tsg101b, Tumor susceptibility 101b, Danio rerio [E7F4Y8]

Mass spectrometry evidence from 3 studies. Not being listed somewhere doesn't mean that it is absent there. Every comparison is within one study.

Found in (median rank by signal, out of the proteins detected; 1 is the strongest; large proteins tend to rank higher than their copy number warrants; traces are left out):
• embryo  no. 1400 of 3800 (1 study)
• liver  no. 2600 of 5200 (1 study)
• PAC2 cells  no. 3400 of 6400 (1 study)